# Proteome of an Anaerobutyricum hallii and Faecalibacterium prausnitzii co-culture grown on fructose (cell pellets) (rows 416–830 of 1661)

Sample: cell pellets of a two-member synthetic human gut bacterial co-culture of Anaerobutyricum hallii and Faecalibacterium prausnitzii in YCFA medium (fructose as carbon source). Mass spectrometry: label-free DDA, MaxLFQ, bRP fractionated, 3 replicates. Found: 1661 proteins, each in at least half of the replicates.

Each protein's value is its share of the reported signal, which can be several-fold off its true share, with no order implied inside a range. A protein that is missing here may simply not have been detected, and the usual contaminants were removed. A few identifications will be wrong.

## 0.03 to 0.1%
CS5B02G481100.1; WP_005343669.1 (50S ribosomal protein L21); WP_005344623.1 (30S ribosomal protein S11); WP_005344625.1 (30S ribosomal protein S4); WP_005344640.1 (30S ribosomal protein S9) from Anaerobutyricum hallii; WP_005347514.1 (30S ribosomal protein S10); WP_005920250.1 (50S ribosomal protein L32); WP_005922670.1 (hypothetical protein); WP_005928410.1 (PDZ domain-containing protein); WP_005929111.1 (DNA gyrase subunit A); WP_005929115.1 (DNA topoisomerase (ATP-hydrolyzing) subunit B); WP_005929126.1 (RNA-binding S4 domain-containing protein); WP_005929264.1 (HU family DNA-binding protein).
WP_005929265.1 (carbamoyl-phosphate synthase large subunit); WP_005929268.1 (glutamine-hydrolyzing carbamoyl-phosphate synthase small subunit); WP_005929278.1 (dihydroorotase); WP_005929348.1 (ketol-acid reductoisomerase); WP_005929718.1 (hypothetical protein); WP_005929737.1 (hypothetical protein); WP_005930099.1 (cysteine--tRNA ligase); WP_005930202.1 (RNA polymerase sigma factor); WP_005930972.1 (phenylalanine--tRNA ligase subunit alpha); WP_005930991.1 (thymidine phosphorylase); WP_005931044.1 (phosphopentomutase); WP_005931839.1 (hypothetical protein); WP_005931857.1 (50S ribosomal protein L9).
WP_005931869.1 (ribonuclease J); WP_005931883.1 (NADH:flavin oxidoreductase); WP_005931966.1 (bifunctional 5,10-methylenetetrahydrofolate dehydrogenase/5,10-methenyltetrahydrofolate cyclohydrolase); WP_005932189.1 (5-(carboxyamino)imidazole ribonucleotide mutase); WP_005932217.1 (CdaR family transcriptional regulator); WP_005932249.1 (ABC transporter ATP-binding protein); WP_005932368.1 (methylglyoxal synthase); WP_005932693.1 (peptide deformylase); WP_005932877.1 (Hsp33 family molecular chaperone HslO); WP_005932884.1 (RdgB/HAM1 family non-canonical purine NTP pyrophosphatase); WP_005932891.1 (ribosome silencing factor); WP_005932908.1 (formate--tetrahydrofolate ligase); WP_005932951.1 (ribosome biogenesis GTPase Der).
WP_005932955.1 (aminoglycoside phosphotransferase family protein); WP_005932968.1 (saccharopine dehydrogenase family protein); WP_005933001.1 (hypothetical protein); WP_005933006.1 (methionine--tRNA ligase); WP_005933151.1 (GntR family transcriptional regulator); WP_005933700.1 (Asp23/Gls24 family envelope stress response protein); WP_005934338.1 (aminotransferase class I/II-fold pyridoxal phosphate-dependent enzyme); WP_005934384.1 (DNA mismatch repair protein MutS); WP_005934483.1 (DUF1846 domain-containing protein); WP_005934705.1 (5'-methylthioadenosine/adenosylhomocysteine nucleosidase); WP_005934750.1 (flavodoxin); WP_005934819.1 (MFS transporter); WP_005934899.1 (type I methionyl aminopeptidase).
WP_005934972.1 (pyruvate formate lyase-activating protein); WP_005935024.1 (hypothetical protein); WP_005935167.1 (hypothetical protein); WP_005935201.1 (bifunctional folylpolyglutamate synthase/dihydrofolate synthase); WP_005935295.1 (acyl carrier protein); WP_005935410.1 (hypothetical protein); WP_005935435.1 (hypothetical protein); WP_005935556.1 (50S ribosomal protein L35); WP_005936506.1 (6-phosphofructokinase); WP_021906718.1 (IMP dehydrogenase); WP_021907074.1 (BMC domain-containing protein) from Anaerobutyricum hallii; WP_021907117.1 (30S ribosomal protein S15); WP_021907830.1 (50S ribosomal protein L22).
WP_021907832.1 (50S ribosomal protein L16); WP_021908062.1 (50S ribosomal protein L17); WP_021908149.1 (phosphate acetyltransferase); WP_021908150.1 (glycerol dehydrogenase); WP_035393344.1 (twin-arginine translocation signal domain-containing protein); WP_035393685.1 (D-alanine--D-alanine ligase); WP_035393744.1 (NAD(P)-dependent glycerol-3-phosphate dehydrogenase); WP_035394396.1 (diaminopimelate decarboxylase); WP_035394617.1 (RICIN domain-containing protein); WP_035394877.1 (twin-arginine translocation signal domain-containing protein); WP_035394911.1 (xanthine phosphoribosyltransferase); WP_082210751.1 (histidinol-phosphatase HisJ family protein); WP_082210803.1 (PFL family protein).
WP_096238997.1 (transcription elongation factor GreA); WP_096239402.1 (acetate kinase) from Anaerobutyricum hallii; WP_096239478.1 (2,3-bisphosphoglycerate-independent phosphoglycerate mutase); WP_096239525.1 (nickel-dependent lactate racemase) from Anaerobutyricum hallii; WP_096240495.1 (PTS sorbitol transporter subunit IIB); WP_096241126.1 (30S ribosomal protein S8) from Anaerobutyricum hallii; WP_097771158.1 (ATP-dependent Clp protease ATP-binding subunit ClpX); WP_097772525.1 (30S ribosome-binding factor RbfA); WP_097773188.1 (nucleotide exchange factor GrpE); WP_099357205.1 (1-deoxy-D-xylulose-5-phosphate reductoisomerase); WP_099357217.1 (ABC transporter permease); WP_099357345.1 (SDR family oxidoreductase).

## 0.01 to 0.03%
CS3B02G186000.1.cds1; CS3B02G186100.1; EET58655.1 (peptidyl-prolyl cis-trans isomerase, cyclophilin-type) from Marvinbryantia formatexigens; EET59847.1 (LL-diaminopimelate aminotransferase) from Marvinbryantia formatexigens; EET62369.1 (putative IMP dehydrogenase) from Marvinbryantia formatexigens; WP_005343674.1 (50S ribosomal protein L27); WP_005344620.1 (translation initiation factor IF-1); WP_005344706.1 (sugar phosphate isomerase/epimerase); WP_005345699.1 (50S ribosomal protein L11); WP_005347529.1 (30S ribosomal protein S19); WP_005347536.1 (30S ribosomal protein S17) from Anaerobutyricum hallii; WP_005347537.1 (50S ribosomal protein L14); WP_005350505.1 (BMC domain-containing protein); WP_005921866.1 (type Z 30S ribosomal protein S14); WP_005922676.1 (hypothetical protein); WP_005926533.1 (50S ribosomal protein L31); WP_005928402.1 (peptide chain release factor 3); WP_005928429.1 (3-deoxy-7-phosphoheptulonate synthase); WP_005928470.1 (FAD-dependent oxidoreductase); WP_005928475.1 (aminotransferase class I/II-fold pyridoxal phosphate-dependent enzyme); WP_005928761.1 (hypothetical protein); WP_005928834.1 (sugar transporter); WP_005928840.1 (sugar transporter); WP_005928869.1 (N-acetyl-gamma-glutamyl-phosphate reductase); WP_005928872.1 (argininosuccinate lyase); WP_005928891.1 (Metal-dependent protein hydrolase); WP_005928905.1 (hypothetical protein).
WP_005929006.1 (ferrous iron transport protein B); WP_005929018.1 (galactose mutarotase); WP_005929072.1 (magnesium transporter); WP_005929139.1 (chromosomal replication initiator protein DnaA); WP_005929155.1 (YidC/Oxa1 family membrane protein insertase); WP_005929169.1 (16S rRNA (guanine(527)-N(7))-methyltransferase RsmG); WP_005929188.1 (HAD family hydrolase); WP_005929193.1 (TrkA family potassium uptake protein); WP_005929195.1 (TrkA family potassium uptake protein); WP_005929272.1 (dihydroorotate dehydrogenase); WP_005929274.1 (dihydroorotate dehydrogenase electron transfer subunit); WP_005929308.1 ((d)CMP kinase); WP_005929342.1 (sigma-70 family RNA polymerase sigma factor); WP_005929448.1 (hypothetical protein); WP_005929599.1 (DUF3048 domain-containing protein); WP_005929611.1 (histidine phosphatase family protein); WP_005929618.1 (helix-turn-helix transcriptional regulator); WP_005929631.1 (hypothetical protein); WP_005930048.1 (UDP-N-acetylmuramoyl-L-alanyl-D-glutamate--2,6-diaminopimelate ligase); WP_005930056.1 (undecaprenyldiphospho-muramoylpentapeptide beta-N-acetylglucosaminyltransferase); WP_005930062.1 (UDP-N-acetylmuramoyl-tripeptide--D-alanyl-D-alanine ligase); WP_005930069.1 (16S rRNA (cytosine(1402)-N(4))-methyltransferase RsmH); WP_005930075.1 (hypothetical protein); WP_005930078.1 (16S rRNA (guanine(966)-N(2))-methyltransferase RsmD); WP_005930117.1 (Cof-type HAD-IIB family hydrolase); WP_005930131.1 (SPFH domain-containing protein); WP_005930172.1 (hypothetical protein).
WP_005930233.1 (membrane dipeptidase); WP_005930258.1 (ATP synthase F1 subunit epsilon); WP_005930273.1 (ATP synthase F1 subunit delta); WP_005930275.1 (F0F1 ATP synthase subunit B); WP_005930495.1 (galactokinase); WP_005930497.1 (UDP-glucose--hexose-1-phosphate uridylyltransferase); WP_005930955.1 (transglutaminase domain-containing protein); WP_005931123.1 (sugar transferase); WP_005931163.1 (tRNA (adenosine(37)-N6)-threonylcarbamoyltransferase complex transferase subunit TsaD); WP_005931188.1 (preprotein translocase subunit SecE); WP_005931300.1 (zinc dependent phospholipase C family protein); WP_005931440.1 (gluconate 5-dehydrogenase); WP_005931468.1 (altronate dehydratase); WP_005931764.1 (bifunctional phosphopantothenoylcysteine decarboxylase/phosphopantothenate--cysteine ligase CoaBC); WP_005931892.1 (molybdate ABC transporter substrate-binding protein); WP_005931904.1 (molybdopterin-binding protein); WP_005931919.1 (hypothetical protein); WP_005932019.1 (hypothetical protein); WP_005932162.1 (HlyD family efflux transporter periplasmic adaptor subunit); WP_005932164.1 (Ig domain-containing protein); WP_005932267.1 (NAD-dependent protein deacylase); WP_005932279.1 (aldose 1-epimerase family protein); WP_005932291.1 (diaminopimelate epimerase); WP_005932317.1 (GNAT family N-acetyltransferase); WP_005932320.1 (YhcH/YjgK/YiaL family protein); WP_005932333.1 (cell division protein ZapA); WP_005932353.1 (rod shape-determining protein).
WP_005932370.1 (nitroreductase); WP_005932394.1 (hypothetical protein); WP_005932603.1 (ribonuclease R); WP_005932642.1 (esterase family protein); WP_005932647.1 (50S ribosomal protein L28); WP_005932696.1 (methionyl-tRNA formyltransferase); WP_005932709.1 (hypothetical protein); WP_005932710.1 (C1 family peptidase); WP_005932729.1 (pyrroline-5-carboxylate reductase); WP_005932740.1 (pantetheine-phosphate adenylyltransferase); WP_005932756.1 (purine permease); WP_005932760.1 (2Fe-2S iron-sulfur cluster binding domain-containing protein); WP_005932761.1 (molybdopterin-dependent oxidoreductase); WP_005932816.1 (ABC transporter ATP-binding protein); WP_005932825.1 (nicotinate phosphoribosyltransferase); WP_005932859.1 (HAD hydrolase-like protein); WP_005932873.1 (YihA family ribosome biogenesis GTP-binding protein); WP_005932885.1 (YhbY family RNA-binding protein); WP_005932907.1 (hypothetical protein); WP_005932913.1 (tRNA 4-thiouridine(8) synthase ThiI); WP_005932916.1 (preprotein translocase subunit SecA); WP_005932926.1 (DegV family protein); WP_005932961.1 (carbohydrate ABC transporter substrate-binding protein); WP_005932969.1 (agmatinase); WP_005933031.1 (PTS sugar transporter subunit IIB); WP_005933079.1 (F0F1 ATP synthase subunit beta); WP_005933083.1 (F0F1 ATP synthase subunit alpha).
WP_005933128.1 (YlxR family protein); WP_005933440.1 (MBL fold metallo-hydrolase); WP_005933461.1 (RNA-binding S4 domain-containing protein); WP_005933505.1 (RICIN domain-containing protein); WP_005933531.1 (hypothetical protein); WP_005933702.1 (transcription antitermination factor NusB); WP_005933862.1 (Na/Pi cotransporter family protein); WP_005933894.1 (Mrp/NBP35 family ATP-binding protein); WP_005933947.1; WP_005934168.1 (1-deoxy-D-xylulose-5-phosphate synthase); WP_005934206.1 (ACT domain-containing protein); WP_005934209.1 (4-hydroxy-tetrahydrodipicolinate reductase); WP_005934239.1 (sugar phosphate isomerase/epimerase); WP_005934242.1 (Gfo/Idh/MocA family oxidoreductase); WP_005934261.1 (endonuclease MutS2); WP_005934318.1 (HPr(Ser) kinase/phosphatase); WP_005934353.1 (ribosome biogenesis GTPase YlqF); WP_005934385.1 (YlbF family regulator); WP_005934426.1 (carbohydrate ABC transporter permease); WP_005934431.1 (N-acetylmannosamine-6-phosphate 2-epimerase); WP_005934433.1 (lipolytic enzyme, G-D-S-L); WP_005934470.1 (MBL fold metallo-hydrolase); WP_005934477.1 (6-phosphofructokinase); WP_005934513.1 (alpha/beta hydrolase); WP_005934514.1 (nucleoside hydrolase); WP_005934518.1 (uridine kinase); WP_005934618.1 (TIGR01440 family protein).
WP_005934620.1 (YggS family pyridoxal phosphate-dependent enzyme); WP_005934623.1 (ABC transporter ATP-binding protein); WP_005934625.1 (sugar O-acetyltransferase); WP_005934646.1 (twin-arginine translocase TatA/TatE family subunit); WP_005934648.1 (fumarylacetoacetate hydrolase family protein); WP_005934650.1 (DJ-1/PfpI family protein); WP_005934692.1 (DEAD/DEAH box helicase); WP_005934693.1 (DUF1015 domain-containing protein); WP_005934701.1 (response regulator transcription factor); WP_005934708.1 (diguanylate cyclase); WP_005934709.1 (4-alpha-glucanotransferase); WP_005934712.1 (tRNA (guanosine(46)-N7)-methyltransferase TrmB); WP_005934719.1 (RpiB/LacA/LacB family sugar-phosphate isomerase); WP_005934762.1 (type I restriction-modification system subunit M); WP_005934774.1 (hypothetical protein); WP_005934826.1 (NAD(P)/FAD-dependent oxidoreductase); WP_005934838.1 (LacI family transcriptional regulator); WP_005934856.1 (glycosyltransferase family 2 protein); WP_005934858.1 (ATP-dependent Clp protease ATP-binding subunit); WP_005934864.1 (energy-coupling factor transporter ATPase); WP_005934879.1 (aspartate--ammonia ligase); WP_005934883.1 (30S ribosomal protein S12 methylthiotransferase RimO); WP_005934901.1 (preprotein translocase subunit SecY); WP_005934912.1 (50S ribosomal protein L29); WP_005934928.1 (KH domain-containing protein); WP_005934937.1 (redox-sensing transcriptional repressor Rex); WP_005934944.1 (carbohydrate ABC transporter permease).
WP_005935015.1 (cobalt chelatase); WP_005935028.1 (ABC transporter ATP-binding protein); WP_005935149.1 (FMN-binding protein); WP_005935151.1 (electron transport complex subunit E); WP_005935153.1 (RnfABCDGE type electron transport complex subunit A); WP_005935175.1 (DegV family protein); WP_005935179.1 (DUF896 domain-containing protein); WP_005935188.1 (ABC transporter ATP-binding protein); WP_005935200.1 (folate family ECF transporter S component); WP_005935208.1 (23S rRNA (guanosine(2251)-2'-O)-methyltransferase RlmB); WP_005935210.1 (hypothetical protein); WP_005935242.1 (O-acetylhomoserine aminocarboxypropyltransferase/cysteine synthase); WP_005935305.1 (nitronate monooxygenase); WP_005935331.1 (hypothetical protein); WP_005935419.1 (hypothetical protein); WP_005935454.1 (bifunctional metallophosphatase/5'-nucleotidase); WP_005935533.1 (ribonuclease III); WP_005935543.1 (type I DNA topoisomerase); WP_005935606.1 (Lrp/AsnC family transcriptional regulator); WP_005935655.1 (patatin family protein); WP_005935679.1 (glycogen/starch/alpha-glucan family phosphorylase); WP_005935899.1 (cell division protein FtsK); WP_005936154.1 (FAD-dependent thymidylate synthase); WP_005936170.1 (rod shape-determining protein); WP_005936462.1 (Fe-S-containing hydro-lyase); WP_005936465.1 (fumarate hydratase); WP_005936485.1 (glycosyltransferase family 2 protein).
WP_005936545.1 (hypothetical protein); WP_006858099.1 (fructose-6-phosphate aldolase) from Roseburia intestinalis; WP_006858105.1 (phosphoglycerate kinase); WP_021906320.1 (lactoylglutathione lyase); WP_021906394.1 (PTS glucitol/sorbitol transporter subunit IIA); WP_021906398.1 (sulfide/dihydroorotate dehydrogenase-like FAD/NAD-binding protein); WP_021906548.1 (transcription termination/antitermination factor NusG); WP_021906962.1 (RpiB/LacA/LacB family sugar-phosphate isomerase); WP_021906964.1 (ribose 5-phosphate isomerase B); WP_021907023.1 (fructose-6-phosphate aldolase); WP_021907062.1 (iron-containing alcohol dehydrogenase); WP_021907073.1 (NADH dehydrogenase) from Anaerobutyricum hallii; WP_021907248.1 (lactaldehyde reductase); WP_021907261.1 (3-isopropylmalate dehydrogenase); WP_021907262.1 (dihydroxy-acid dehydratase); WP_021907603.1 (peptidylprolyl isomerase); WP_021907692.1 (PTS-dependent dihydroxyacetone kinase phosphotransferase subunit DhaM); WP_021907797.1 (translational GTPase TypA); WP_021908115.1 (ribosome-associated translation inhibitor RaiA); WP_021908156.1 (iMP cyclohydrolase-like protein); WP_021908157.1 (phosphoribosylaminoimidazolecarboxamide formyltransferase); WP_021908165.1 (aspartate kinase); WP_021908168.1 (50S ribosomal protein L20); WP_021908273.1 (YebC/PmpR family DNA-binding transcriptional regulator); WP_021908331.1 (F0F1 ATP synthase subunit beta) from Anaerobutyricum hallii; WP_022170698.1 (ribose-phosphate pyrophosphokinase) from Anaerobutyricum hallii; WP_035393175.1 (1-acyl-sn-glycerol-3-phosphate acyltransferase).
WP_035393208.1 (acetylornithine/succinylornithine family transaminase); WP_035393217.1 (HAD family phosphatase); WP_035393223.1 (L-serine ammonia-lyase, iron-sulfur-dependent, subunit alpha); WP_035393228.1 (UDP-glucose 4-epimerase GalE); WP_035393258.1 (putative manganese-dependent inorganic diphosphatase); WP_035393272.1 (flagellar protein FliT); WP_035393327.1 (3-phosphoserine/phosphohydroxythreonine transaminase); WP_035393437.1 (cadmium ABC transporter ATPase); WP_035393512.1 (C40 family peptidase); WP_035393563.1 (sulfide/dihydroorotate dehydrogenase-like FAD/NAD-binding protein); WP_035393566.1 (DeoR/GlpR transcriptional regulator); WP_035393574.1 (phosphate ABC transporter substrate-binding protein); WP_035393587.1 (molecular chaperone HtpG); WP_035393589.1 (bifunctional hydroxymethylpyrimidine kinase/phosphomethylpyrimidine kinase); WP_035393747.1 (16S rRNA processing protein RimM); WP_035393759.1 (ATP-dependent zinc metalloprotease FtsH); WP_035393789.1 (PH domain-containing protein); WP_035393994.1 (adenylosuccinate lyase); WP_035394001.1 (dUTP diphosphatase); WP_035394028.1 (thioether cross-link-forming SCIFF peptide maturase); WP_035394034.1 (rRNA pseudouridine synthase); WP_035394061.1 (sulfurtransferase-like selenium metabolism protein YedF); WP_035394114.1 (QueT transporter family protein); WP_035394158.1 (glycosidase); WP_035394227.1 (YicC family protein); WP_035394253.1 (amidohydrolase); WP_035394323.1 (4-alpha-glucanotransferase).
WP_035394393.1 (di-trans,poly-cis-decaprenylcistransferase); WP_035394473.1 (alpha-glucosidase); WP_035394613.1 (response regulator transcription factor); WP_035394629.1 (LysR family transcriptional regulator); WP_035394822.1 (InlB B-repeat-containing protein); WP_035394831.1 (Ig domain-containing protein); WP_035394851.1 (antibiotic biosynthesis monooxygenase); WP_035394990.1 (U32 family peptidase); WP_035395010.1 (DegV family protein); WP_035395013.1 (UDP-N-acetylglucosamine 1-carboxyvinyltransferase); WP_035395062.1 (metal-dependent transcriptional regulator); WP_035395067.1 (ATP-dependent chaperone ClpB); WP_050762771.1 (hypothetical protein); WP_050762818.1 (amino acid ABC transporter ATP-binding protein); WP_082210810.1 (trigger factor); WP_096238924.1 (AMP-binding protein); WP_096238928.1 (sugar kinase); WP_096238992.1 (SPFH/Band 7/PHB domain protein); WP_096239081.1 (phospho-sugar mutase) from Anaerobutyricum hallii; WP_096239108.1 (glutamine--fructose-6-phosphate transaminase (isomerizing)) from Anaerobutyricum hallii; WP_096239112.1 (branched-chain amino acid aminotransferase) from Anaerobutyricum hallii; WP_096239177.1 (diaminopimelate dehydrogenase) from Anaerobutyricum hallii; WP_096239214.1 (shikimate dehydrogenase) from Anaerobutyricum hallii; WP_096239258.1 (6-phosphofructokinase) from Anaerobutyricum hallii; WP_096239360.1 (alpha-hydroxy-acid oxidizing protein); WP_096239363.1 (ATP-dependent Clp endopeptidase proteolytic subunit ClpP) from Anaerobutyricum hallii; WP_096239388.1 (carbamoyl-phosphate synthase large subunit) from Anaerobutyricum hallii.
WP_096239422.1 (rubrerythrin family protein) from Anaerobutyricum hallii; WP_096239444.1 (enoyl-[acyl-carrier-protein] reductase FabK); WP_096239447.1 (beta-ketoacyl-ACP synthase II); WP_096239531.1 (PTS mannose/fructose/sorbose transporter family subunit IID) from Anaerobutyricum hallii; WP_096239584.1 (pyridoxal phosphate-dependent aminotransferase) from Anaerobutyricum soehngenii; WP_096239610.1 (transcription termination/antitermination protein NusA) from Anaerobutyricum hallii; WP_096239622.1 (cytidylate kinase-like family protein); WP_096239677.1 (transporter substrate-binding domain-containing protein) from Anaerobutyricum hallii; WP_096239884.1 (adenylosuccinate synthase); WP_096239890.1 (electron transport complex subunit RsxC) from Anaerobutyricum hallii; WP_096240249.1 (polyribonucleotide nucleotidyltransferase); WP_096240271.1 (phosphoribosylformylglycinamidine synthase) from Anaerobutyricum hallii; WP_096240381.1 (putative manganese-dependent inorganic diphosphatase) from Anaerobutyricum hallii; WP_096240386.1 (hypothetical protein) from Anaerobutyricum hallii; WP_096240432.1 (argininosuccinate synthase); WP_096240479.1 (phosphoglycerate dehydrogenase); WP_096240487.1 (NADPH-dependent glutamate synthase) from Anaerobutyricum hallii; WP_096240734.1 (phosphoribosylformylglycinamidine cyclo-ligase) from Anaerobutyricum hallii; WP_096240735.1 (5-(carboxyamino)imidazole ribonucleotide mutase); WP_096240845.1 (4-hydroxy-tetrahydrodipicolinate synthase) from Anaerobutyricum hallii; WP_096240864.1 (hydratase) from Anaerobutyricum hallii; WP_096240912.1 (threonine synthase) from Anaerobutyricum hallii; WP_096240966.1 (phosphoribosylaminoimidazolesuccinocarboxamide synthase) from Anaerobutyricum hallii; WP_096241110.1 (rod shape-determining protein); WP_096241119.1 (adenylate kinase); WP_096241194.1 (pyruvate kinase) from Anaerobutyricum hallii; WP_096241213.1 (DNA-directed RNA polymerase subunit beta').
WP_096241216.1 (transketolase) from Anaerobutyricum hallii; WP_096241298.1 (hypothetical protein) from Anaerobutyricum hallii; WP_096241299.1 (BMC domain-containing protein) from Anaerobutyricum hallii; WP_096241307.1 (glycogen/starch/alpha-glucan phosphorylase); WP_096241341.1 (UDP-glucose 4-epimerase GalE); WP_096241377.1 (glucose-1-phosphate adenylyltransferase subunit GlgD) from Anaerobutyricum hallii; WP_096241393.1 (F0F1 ATP synthase subunit alpha); WP_096241400.1 (GTP cyclohydrolase II) from Anaerobutyricum hallii; WP_096241401.1 (bifunctional diaminohydroxyphosphoribosylaminopyrimidine deaminase/5-amino-6-(5-phosphoribosylamino)uracil reductase RibD) from Anaerobutyricum hallii; WP_096241574.1 (glycine--tRNA ligase) from Anaerobutyricum hallii; WP_096241603.1 (preprotein translocase subunit YajC); WP_096241700.1 (DNA-directed RNA polymerase subunit beta); WP_097770603.1 (PDZ domain-containing protein); WP_097771883.1 (CTP synthase); WP_097771969.1 (polyprenyl synthetase family protein); WP_097773091.1 (DNA polymerase III subunit beta); WP_097773338.1 (amino acid ABC transporter substrate-binding protein); WP_098923798.1 (ATP synthase F1 subunit gamma); WP_098924759.1 (ABC transporter permease); WP_099045440.1 (BREX system P-loop protein BrxC); WP_099357181.1 (threonine synthase); WP_099357203.1 (penicillin-binding protein); WP_099357279.1 (molecular chaperone DnaK); WP_099357346.1 (GntR family transcriptional regulator); WP_099357356.1 (hypothetical protein); WP_123864871.1 (hypothetical protein); WP_147585142.1 (aspartate kinase).
WP_147585143.1 (glutamate synthase large subunit).